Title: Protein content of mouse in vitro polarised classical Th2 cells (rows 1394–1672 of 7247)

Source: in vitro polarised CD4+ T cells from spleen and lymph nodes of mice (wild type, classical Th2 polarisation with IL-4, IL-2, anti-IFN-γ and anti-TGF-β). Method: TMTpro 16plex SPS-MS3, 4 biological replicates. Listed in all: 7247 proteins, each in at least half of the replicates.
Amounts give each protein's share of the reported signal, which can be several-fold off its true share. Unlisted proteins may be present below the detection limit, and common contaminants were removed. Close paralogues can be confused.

RtcA (RNA 3'-terminal phosphate cyclase) [Q9D7H3]: 170 ppm; Spcs2 (Signal peptidase complex subunit 2) [Q9CYN2]: 170 ppm; Nop9 (Nucleolar protein 9) [Q8BMC4]: 170 ppm; Ube4a (Ubiquitin conjugation factor E4 A) [E9Q735]: 170 ppm; Hnrnpr (Heterogeneous nuclear ribonucleoprotein Q) [Q8VHM5]: 170 ppm; Unc13d (Protein unc-13 homolog D) [B2RUP2]: 170 ppm; Upf2 (Regulator of nonsense transcripts 2) [A2AT37]: 170 ppm; Kif20a (Kinesin-like protein KIF20A) [P97329]: 170 ppm; Ppp1r12a (Protein phosphatase 1 regulatory subunit 12A) [Q9DBR7]: 170 ppm; Ddx56 (Probable ATP-dependent RNA helicase DDX56) [Q9D0R4]: 170 ppm; Fabp5 (Fatty acid-binding protein 5) [Q05816]: 170 ppm.
Arhgap9 (ArhGAP9) [Q1HDU4]: 170 ppm; Cdk12 (Cyclin-dependent kinase 12) [Q14AX6]: 170 ppm; Dr1 (Protein Dr1) [Q91WV0]: 170 ppm; Impa1 (Inositol monophosphatase 1) [O55023]: 170 ppm; Rcc2 (Protein RCC2) [Q8BK67]: 170 ppm; Med23 (Mediator of RNA polymerase II transcription subunit 23) [Q80YQ2]: 170 ppm; Dlat (Dihydrolipoyllysine-residue acetyltransferase component of pyruvate dehydrogenase complex, mitochondrial) [Q8BMF4]: 170 ppm; Echs1 (Enoyl-CoA hydratase, mitochondrial) [Q8BH95]: 170 ppm; Cstf2 (Cleavage stimulation factor subunit 2) [Q8BIQ5]: 170 ppm; Ckb (Creatine kinase B-type) [Q04447]: 170 ppm; Dhx16 (Pre-mRNA-splicing factor ATP-dependent RNA helicase DHX16) [G3X8X0]: 170 ppm.
Emc8 (ER membrane protein complex subunit 8) [O70378]: 170 ppm; Fam98b (Protein FAM98B) [Q80VD1]: 170 ppm; Rnpep (Aminopeptidase B) [Q8VCT3]: 170 ppm; Api5 (Apoptosis inhibitor 5) [O35841]: 170 ppm; Sil1 (Nucleotide exchange factor SIL1) [Q9EPK6]: 170 ppm; Kcnab2 (Voltage-gated potassium channel subunit beta-2) [P62482]: 170 ppm; Afg3l2 (Mitochondrial inner membrane m-AAA protease component AFG3L2) [Q8JZQ2]: 170 ppm; Ddx24 (ATP-dependent RNA helicase DDX24) [Q9ESV0]: 170 ppm; Ndufa9 (NADH dehydrogenase [ubiquinone] 1 alpha subcomplex subunit 9, mitochondrial) [Q9DC69]: 170 ppm; Naa10 (N-alpha-acetyltransferase 10) [Q9QY36]: 170 ppm; Usp34 (Ubiquitin carboxyl-terminal hydrolase 34) [Q6ZQ93]: 170 ppm.
Ylpm1 (YLP motif-containing protein 1) [Q9R0I7]: 170 ppm; Mcts1/Mcts2 (Malignant T-cell-amplified sequence 1) [Q9DB27]: 170 ppm; Itgb3 (Integrin beta-3) [O54890]: 170 ppm; Prps2 (Ribose-phosphate pyrophosphokinase 2) [Q9CS42]: 170 ppm; Trim33 (E3 ubiquitin-protein ligase TRIM33) [Q99PP7]: 170 ppm; Psma3 (Proteasome subunit alpha type-3) [O70435]: 170 ppm; Nhlrc2 (NHL repeat-containing protein 2) [Q8BZW8]: 170 ppm; Kdm3a (Lysine-specific demethylase 3A) [Q6PCM1]: 170 ppm; Vps35 (Vacuolar protein sorting-associated protein 35) [Q9EQH3]: 170 ppm; Klc1 (Kinesin light chain 1) [O88447]: 170 ppm; Paf1 (RNA polymerase II-associated factor 1 homolog) [Q8K2T8]: 170 ppm.
Ints6 (Integrator complex subunit 6) [Q6PCM2]: 170 ppm; Cat (Catalase) [P24270]: 170 ppm; Ppa1 (Inorganic pyrophosphatase) [Q9D819]: 170 ppm; Far1 (Fatty acyl-CoA reductase 1) [Q922J9]: 170 ppm; Rplp1 (Large ribosomal subunit protein P1) [P47955]: 170 ppm; Atp5po (ATP synthase peripheral stalk subunit OSCP, mitochondrial) [Q9DB20]: 170 ppm; Hexim1 (Protein HEXIM1) [Q8R409]: 170 ppm; Clic4 (Chloride intracellular channel protein 4) [Q9QYB1]: 170 ppm; Cpne3 (Copine-3) [Q8BT60]: 170 ppm; Ints3 (Integrator complex subunit 3) [Q7TPD0]: 170 ppm; Acadl (Long-chain specific acyl-CoA dehydrogenase, mitochondrial) [P51174]: 170 ppm.
Atp6v1h (V-type proton ATPase subunit H) [Q8BVE3]: 170 ppm; Jpt2 (Jupiter microtubule associated homolog 2) [Q6PGH2]: 170 ppm; Txndc17 (Thioredoxin domain-containing protein 17) [Q9CQM5]: 170 ppm; Kif2a (Kinesin-like protein KIF2A) [P28740]: 170 ppm; Bsg (Basigin) [P18572]: 170 ppm; Luc7l (Putative RNA-binding protein Luc7-like 1) [Q9CYI4]: 170 ppm; Cyb5r3 (NADH-cytochrome b5 reductase 3) [Q9DCN2]: 170 ppm; Kdm5c (Lysine-specific demethylase 5C) [P41230]: 170 ppm; Eif2a (Eukaryotic translation initiation factor 2A) [Q8BJW6]: 170 ppm; Fxr1 (RNA-binding protein FXR1) [Q61584]: 170 ppm; Atp13a1 (Endoplasmic reticulum transmembrane helix translocase) [Q9EPE9]: 170 ppm.
Tbc1d15 (TBC1 domain family member 15) [Q9CXF4]: 160 ppm; Twf2 (Twinfilin-2) [Q9Z0P5]: 160 ppm; Cul4b (Cullin-4B) [A2A432]: 160 ppm; Cntrl (Centriolin) [A2AL36]: 160 ppm; Ifi30 (Gamma-interferon-inducible lysosomal thiol reductase) [Q9ESY9]: 160 ppm; Hspa4l (Heat shock 70 kDa protein 4L) [P48722]: 160 ppm; Snrnp27 (U4/U6.U5 small nuclear ribonucleoprotein 27 kDa protein) [Q8K194]: 160 ppm; Pgm2 (Phosphopentomutase) [Q7TSV4]: 160 ppm; Pik3c2a (Phosphatidylinositol 4-phosphate 3-kinase C2 domain-containing subunit alpha) [Q61194]: 160 ppm; Ipo9 (Importin-9) [Q91YE6]: 160 ppm; Arid4a (AT-rich interactive domain-containing protein 4A) [F8VPQ2]: 160 ppm.
Ep300 (Histone acetyltransferase p300) [B2RWS6]: 160 ppm; Ppp4r3a (Serine/threonine-protein phosphatase 4 regulatory subunit 3A) [Q6P2K6]: 160 ppm; Rbm19 (Probable RNA-binding protein 19) [Q8R3C6]: 160 ppm; Cmpk1 (UMP-CMP kinase) [Q9DBP5]: 160 ppm; Ctdspl2 (CTD small phosphatase-like protein 2) [Q8BG15]: 160 ppm; Acot9/Acot10 (Acyl-coenzyme A thioesterase 9, mitochondrial) [Q9R0X4]: 160 ppm; Ttll12 (Tubulin--tyrosine ligase-like protein 12) [Q3UDE2]: 160 ppm; Srsf11 (Serine and arginine-rich splicing factor 11) [E9Q6E5]: 160 ppm; Pik3r4 (Phosphoinositide 3-kinase regulatory subunit 4) [Q8VD65]: 160 ppm; Pdxdc1 (Pyridoxal-dependent decarboxylase domain-containing protein 1) [Q99K01]: 160 ppm; Poldip3 (Polymerase delta-interacting protein 3) [Q8BG81]: 160 ppm.
Dlgap5 (Disks large-associated protein 5) [Q8K4R9]: 160 ppm; Rpn2 (Dolichyl-diphosphooligosaccharide--protein glycosyltransferase subunit 2) [Q9DBG6]: 160 ppm; Lrpap1 (Alpha-2-macroglobulin receptor-associated protein) [P55302]: 160 ppm; Mrpl9 (Large ribosomal subunit protein bL9m) [Q99N94]: 160 ppm; Aacs (Acetoacetyl-CoA synthetase) [Q9D2R0]: 160 ppm; Ctsb (Cathepsin B) [P10605]: 160 ppm; Mydgf (Myeloid-derived growth factor) [Q9CPT4]: 160 ppm; Arih1 (E3 ubiquitin-protein ligase ARIH1) [Q9Z1K5]: 160 ppm; Tra2a (Transformer-2 protein homolog alpha) [Q6PFR5]: 160 ppm; Pgm3 (Phosphoacetylglucosamine mutase) [Q9CYR6]: 160 ppm; Exoc8 (Exocyst complex component 8) [Q6PGF7]: 160 ppm.
Sh3gl1 (Endophilin-A2) [Q62419]: 160 ppm; Hspbp1 (Hsp70-binding protein 1) [Q99P31]: 160 ppm; Setd3 (Actin-histidine N-methyltransferase) [Q91WC0]: 160 ppm; Exoc4 (Exocyst complex component 4) [O35382]: 160 ppm; Scaf8 (SR-related and CTD-associated factor 8) [Q6DID3]: 160 ppm; Dap3 (Small ribosomal subunit protein mS29) [Q9ER88]: 160 ppm; Cdk11b (Cyclin-dependent kinase 11B) [P24788]: 160 ppm; Lrrc40 (Leucine-rich repeat-containing protein 40) [Q9CRC8]: 160 ppm; Rab3gap2 (Rab3 GTPase-activating protein non-catalytic subunit) [Q8BMG7]: 160 ppm; Golga4 (Golgin subfamily A member 4) [Q91VW5]: 160 ppm; Rsl1d1 (Ribosomal L1 domain-containing protein 1) [Q8BVY0]: 160 ppm.
P10404 (MLV-related proviral Env polyprotein): 160 ppm; Senp3 (Sentrin-specific protease 3) [Q9EP97]: 160 ppm; G3bp2 (Ras GTPase-activating protein-binding protein 2) [P97379]: 160 ppm; Dnaaf5 (Dynein axonemal assembly factor 5) [B9EJR8]: 160 ppm; Gla (Alpha-galactosidase A) [P51569]: 160 ppm; Brd7 (Bromodomain-containing protein 7) [O88665]: 160 ppm; Ap3b1 (AP-3 complex subunit beta-1) [Q9Z1T1]: 160 ppm; Smg1 (Serine/threonine-protein kinase SMG1) [Q8BKX6]: 160 ppm; Ripk1 (Receptor-interacting serine/threonine-protein kinase 1) [Q60855]: 160 ppm; Kdm2a (Lysine-specific demethylase 2A) [P59997]: 160 ppm; Arfgap2 (ADP-ribosylation factor GTPase-activating protein 2) [Q99K28]: 160 ppm.
Esf1 (ESF1 homolog) [Q3V1V3]: 160 ppm; Irag2 (Inositol 1,4,5-triphosphate receptor associated 2) [Q60664]: 160 ppm; Srrm1 (Serine/arginine repetitive matrix protein 1) [Q52KI8]: 160 ppm; Chaf1b (Chromatin assembly factor 1 subunit B) [Q9D0N7]: 160 ppm; Capza2 (F-actin-capping protein subunit alpha-2) [P47754]: 160 ppm; Fto (Alpha-ketoglutarate-dependent dioxygenase FTO) [Q8BGW1]: 160 ppm; Erlin2 (Erlin-2) [Q8BFZ9]: 160 ppm; Sik3 (Serine/threonine-protein kinase SIK3) [Q6P4S6]: 160 ppm; Akt2 (RAC-beta serine/threonine-protein kinase) [Q60823]: 160 ppm; Nol10 (Nucleolar protein 10) [Q5RJG1]: 160 ppm; Napa (Alpha-soluble NSF attachment protein) [Q9DB05]: 160 ppm.
Ergic3 (Endoplasmic reticulum-Golgi intermediate compartment protein 3) [Q9CQE7]: 160 ppm; Lrrc8c (Volume-regulated anion channel subunit LRRC8C) [Q8R502]: 160 ppm; Cenpe (Centromere-associated protein E) [Q6RT24]: 160 ppm; Gk (Glycerol kinase) [Q64516]: 160 ppm; Snx1 (Sorting nexin-1) [Q9WV80]: 160 ppm; Kif2c (Kinesin-like protein KIF2C) [Q922S8]: 160 ppm; Csnk2a1 (Casein kinase II subunit alpha) [Q60737]: 160 ppm; Cpsf2 (Cleavage and polyadenylation specificity factor subunit 2) [O35218]: 160 ppm; Tapbp (Tapasin) [Q9R233]: 160 ppm; Sbf1 (Myotubularin-related protein 5) [Q6ZPE2]: 160 ppm; Pdcd10 (Programmed cell death protein 10) [Q8VE70]: 160 ppm.
Mdc1 (Mediator of DNA damage checkpoint protein 1) [Q5PSV9]: 160 ppm; Kpna3 (Importin subunit alpha-4) [O35344]: 160 ppm; Nt5c3a (Cytosolic 5'-nucleotidase 3A) [Q9D020]: 160 ppm; Pip4k2b (Phosphatidylinositol 5-phosphate 4-kinase type-2 beta) [Q80XI4]: 150 ppm; Snrpa1 (U2 small nuclear ribonucleoprotein A') [P57784]: 150 ppm; Wdr75 (WD repeat-containing protein 75) [Q3U821]: 150 ppm; Vcl (Vinculin) [Q64727]: 150 ppm; Arfgef2 (Brefeldin A-inhibited guanine nucleotide-exchange protein 2) [A2A5R2]: 150 ppm; Med24 (Mediator of RNA polymerase II transcription subunit 24) [Q99K74]: 150 ppm; Picalm (Phosphatidylinositol-binding clathrin assembly protein) [Q7M6Y3]: 150 ppm; Erc1 (ELKS/Rab6-interacting/CAST family member 1) [Q99MI1]: 150 ppm.
Isoc1 (Isochorismatase domain-containing protein 1) [Q91V64]: 150 ppm; Topbp1 (DNA topoisomerase 2-binding protein 1) [Q6ZQF0]: 150 ppm; Pcf11 (Pre-mRNA cleavage complex 2 protein Pcf11) [G3X9Z4]: 150 ppm; Stt3b (Dolichyl-diphosphooligosaccharide--protein glycosyltransferase subunit STT3B) [Q3TDQ1]: 150 ppm; Snrnp70 (U1 small nuclear ribonucleoprotein 70 kDa) [Q62376]: 150 ppm; Fmr1 (Fragile X messenger ribonucleoprotein 1) [P35922]: 150 ppm; Grb2 (Growth factor receptor-bound protein 2) [Q60631]: 150 ppm; Git2 (ARF GTPase-activating protein GIT2) [Q9JLQ2]: 150 ppm; Dock5 (Dedicator of cytokinesis protein 5) [B2RY04]: 150 ppm; Exosc3 (Exosome complex component RRP40) [Q7TQK4]: 150 ppm; Tubgcp3 (Gamma-tubulin complex component 3) [P58854]: 150 ppm.
Ndrg1 (Protein NDRG1) [Q62433]: 150 ppm; Ankfy1 (Rabankyrin-5) [Q810B6]: 150 ppm; Scyl1 (N-terminal kinase-like protein) [Q9EQC5]: 150 ppm; Cul4a (Cullin-4A) [Q3TCH7]: 150 ppm; Eif6 (Eukaryotic translation initiation factor 6) [O55135]: 150 ppm; Exoc5 (Exocyst complex component 5) [Q3TPX4]: 150 ppm; Zranb2 (Zinc finger Ran-binding domain-containing protein 2) [Q9R020]: 150 ppm; Med14 (Mediator of RNA polymerase II transcription subunit 14) [A2ABV5]: 150 ppm; Gtf2f2 (General transcription factor IIF subunit 2) [Q8R0A0]: 150 ppm; Camk2d (Calcium/calmodulin-dependent protein kinase type II subunit delta) [Q6PHZ2]: 150 ppm; Tmod3 (Tropomodulin-3) [Q9JHJ0]: 150 ppm.
Plcd1 (1-phosphatidylinositol 4,5-bisphosphate phosphodiesterase delta-1) [Q8R3B1]: 150 ppm; Ttc27 (Tetratricopeptide repeat protein 27) [Q8CD92]: 150 ppm; Rpf2 (Ribosome production factor 2 homolog) [Q9JJ80]: 150 ppm; Ddx51 (ATP-dependent RNA helicase DDX51) [Q6P9R1]: 150 ppm; Cbx5 (Chromobox protein homolog 5) [Q61686]: 150 ppm; Ddx20 (Probable ATP-dependent RNA helicase DDX20) [Q9JJY4]: 150 ppm; Zfc3h1 (Zinc finger, C3H1-type containing) [B2RT41]: 150 ppm; Heatr5b (HEAT repeat-containing protein 5B) [Q8C547]: 150 ppm; Rbm28 (RNA-binding protein 28) [Q8CGC6]: 150 ppm; Gsn (Gelsolin) [P13020]: 150 ppm; Akap8 (A-kinase anchor protein 8) [Q9DBR0]: 150 ppm.
Sod2 (Superoxide dismutase [Mn], mitochondrial) [P09671]: 150 ppm; Glipr2 (Golgi-associated plant pathogenesis-related protein 1) [Q9CYL5]: 150 ppm; Esyt2 (Extended synaptotagmin-2) [Q3TZZ7]: 150 ppm; Cd5 (T-cell surface glycoprotein CD5) [P13379]: 150 ppm; Plekha2 (Pleckstrin homology domain-containing family A member 2) [Q9ERS5]: 150 ppm; Nek7 (Serine/threonine-protein kinase Nek7) [Q9ES74]: 150 ppm; Cdk1 (Cyclin-dependent kinase 1) [P11440]: 150 ppm; Aifm1 (Apoptosis-inducing factor 1, mitochondrial) [Q9Z0X1]: 150 ppm; Nmral1 (NmrA-like family domain-containing protein 1) [Q8K2T1]: 150 ppm; Rbm6 (RNA binding motif protein 6) [S4R1W5]: 150 ppm; Nubp1 (Cytosolic Fe-S cluster assembly factor NUBP1) [Q9R060]: 150 ppm.
Ncoa3 (Nuclear receptor coactivator 3) [O09000]: 150 ppm; Arhgap4 (Rho GTPase activating protein 4) [B1AUY3]: 150 ppm; Dcaf1 (DDB1- and CUL4-associated factor 1) [Q80TR8]: 150 ppm; Dis3l2 (DIS3-like exonuclease 2) [Q8CI75]: 150 ppm; Afg2a (ATPase family gene 2 protein homolog A) [Q3UMC0]: 150 ppm; Ppfia1 (Ppfia1 protein) [B2RXQ2]: 150 ppm; Gusb (Beta-glucuronidase) [P12265]: 150 ppm; Mrpl37 (Large ribosomal subunit protein mL37) [Q921S7]: 150 ppm; Krr1 (KRR1 small subunit processome component homolog) [Q8BGA5]: 150 ppm; Anapc4 (Anaphase-promoting complex subunit 4) [Q91W96]: 150 ppm; Sltm (SAFB-like transcription modulator) [Q8CH25]: 150 ppm.
Luc7l2 (Putative RNA-binding protein Luc7-like 2) [Q7TNC4]: 150 ppm; Mdh1 (Malate dehydrogenase, cytoplasmic) [P14152]: 150 ppm; Parp14 (Protein mono-ADP-ribosyltransferase PARP14) [Q2EMV9]: 150 ppm; Ppa2 (Inorganic pyrophosphatase 2, mitochondrial) [Q91VM9]: 150 ppm; Gtf2b (Transcription initiation factor IIB) [P62915]: 150 ppm; Imp3 (U3 small nucleolar ribonucleoprotein protein IMP3) [Q921Y2]: 150 ppm; Ubap2 (Ubiquitin-associated protein 2) [Q91VX2]: 150 ppm; Rtf1 (RNA polymerase-associated protein RTF1 homolog) [A2AQ19]: 150 ppm; Fubp1 (Far upstream element-binding protein 1) [Q91WJ8]: 150 ppm; Wdr12 (Ribosome biogenesis protein WDR12) [Q9JJA4]: 150 ppm; Pop1 (Processing of 1, ribonuclease P/MRP family, (S. cerevisiae)) [Q8K205]: 150 ppm.
IntS13 (Integrator complex subunit 13) [Q8QZV7]: 150 ppm; Ube2k (Ubiquitin-conjugating enzyme E2 K) [P61087]: 150 ppm; Hibch (3-hydroxyisobutyryl-CoA hydrolase, mitochondrial) [Q8QZS1]: 150 ppm; Rdh11 (Retinol dehydrogenase 11) [Q9QYF1]: 150 ppm; Mat2a (S-adenosylmethionine synthase isoform type-2) [Q3THS6]: 150 ppm; Malt1 (Mucosa-associated lymphoid tissue lymphoma translocation protein 1 homolog) [Q2TBA3]: 150 ppm; Sdf4 (45 kDa calcium-binding protein) [Q61112]: 150 ppm; Bcl3 (B-cell lymphoma 3 protein homolog) [Q9Z2F6]: 150 ppm; Lzic (Protein LZIC) [Q8K3C3]: 150 ppm; Tecr (Very-long-chain enoyl-CoA reductase) [Q9CY27]: 150 ppm; Gmfb (Glia maturation factor beta) [Q9CQI3]: 150 ppm.
Gphn (Gephyrin) [Q8BUV3]: 150 ppm; H2-Q7/H2-Q9 (H-2 class I histocompatibility antigen, Q7 alpha chain) [P14429]: 150 ppm; Ddx41 (Probable ATP-dependent RNA helicase DDX41) [Q91VN6]: 150 ppm; Adsl (Adenylosuccinate lyase) [P54822]: 150 ppm; Nsd3 (Histone-lysine N-methyltransferase NSD3) [Q6P2L6]: 150 ppm; Pdha1 (Pyruvate dehydrogenase E1 component subunit alpha, somatic form, mitochondrial) [P35486]: 150 ppm; Kpna4 (Importin subunit alpha-3) [O35343]: 150 ppm; Helz2 (3'-5' exoribonuclease HELZ2) [E9QAM5]: 150 ppm; Plcg1 (1-phosphatidylinositol 4,5-bisphosphate phosphodiesterase gamma-1) [Q62077]: 150 ppm; Exoc2 (Exocyst complex component 2) [Q9D4H1]: 150 ppm; Wdr55 (WD repeat-containing protein 55) [Q9CX97]: 150 ppm.
Wdr33 (pre-mRNA 3' end processing protein WDR33) [Q8K4P0]: 150 ppm; Chordc1 (Cysteine and histidine-rich domain-containing protein 1) [Q9D1P4]: 150 ppm; Gatad2b (Transcriptional repressor p66-beta) [Q8VHR5]: 150 ppm; Rps21 (Small ribosomal subunit protein eS21) [Q9CQR2]: 150 ppm; Rbm8a (RNA-binding protein 8A) [Q9CWZ3]: 150 ppm; Oat (Ornithine aminotransferase, mitochondrial) [P29758]: 150 ppm; Med12 (Mediator of RNA polymerase II transcription subunit 12) [A2AGH6]: 150 ppm; Psmd8 (26S proteasome non-ATPase regulatory subunit 8) [Q9CX56]: 150 ppm; Rbm42 (RNA-binding protein 42) [Q91V81]: 150 ppm; Rabep1 (Rab GTPase-binding effector protein 1) [O35551]: 150 ppm; Capn2 (Calpain-2 catalytic subunit) [O08529]: 150 ppm.
Appl1 (DCC-interacting protein 13-alpha) [Q8K3H0]: 150 ppm; Dennd4c (DENN domain-containing protein 4C) [A6H8H2]: 150 ppm; Lancl2 (LanC-like protein 2) [Q9JJK2]: 150 ppm; Ptpa (Serine/threonine-protein phosphatase 2A activator) [P58389]: 150 ppm; Mtmr12 (Myotubularin-related protein 12) [Q80TA6]: 150 ppm; Btf3 (Transcription factor BTF3) [Q64152]: 150 ppm; Ubr7 (Putative E3 ubiquitin-protein ligase UBR7) [Q8BU04]: 150 ppm; Kdm5a (Lysine-specific demethylase 5A) [Q3UXZ9]: 150 ppm; Tubb6 (Tubulin beta-6 chain) [Q922F4]: 140 ppm; Tiprl (TIP41-like protein) [Q8BH58]: 140 ppm; Zmpste24 (CAAX prenyl protease 1 homolog) [Q80W54]: 140 ppm.
Trmt2a (tRNA (uracil-5-)-methyltransferase homolog A) [Q8BNV1]: 140 ppm; Tut4 (Terminal uridylyltransferase 4) [B2RX14]: 140 ppm; Aimp2 (Aminoacyl tRNA synthase complex-interacting multifunctional protein 2) [Q8R010]: 140 ppm; Pcm1 (Pericentriolar material 1 protein) [Q9R0L6]: 140 ppm; Fkbp1a (Peptidyl-prolyl cis-trans isomerase FKBP1A) [P26883]: 140 ppm; Zng1 (Zinc-regulated GTPase metalloprotein activator 1) [Q8VEH6]: 140 ppm; Vcpip1 (Deubiquitinating protein VCPIP1) [Q8CDG3]: 140 ppm; Cit (Citron Rho-interacting kinase) [P49025]: 140 ppm; Sbno1 (Protein strawberry notch homolog 1) [Q689Z5]: 140 ppm; Nol11 (Nucleolar protein 11) [Q8BJW5]: 140 ppm; Blvra (Biliverdin reductase A) [Q9CY64]: 140 ppm.
Jak2 (Tyrosine-protein kinase JAK2) [Q62120]: 140 ppm; Adprh (ADP-ribosylhydrolase ARH1) [P54923]: 140 ppm; Mtco2 (Cytochrome c oxidase subunit 2) [P00405]: 140 ppm; Elp4 (Elongator complex protein 4) [Q9ER73]: 140 ppm.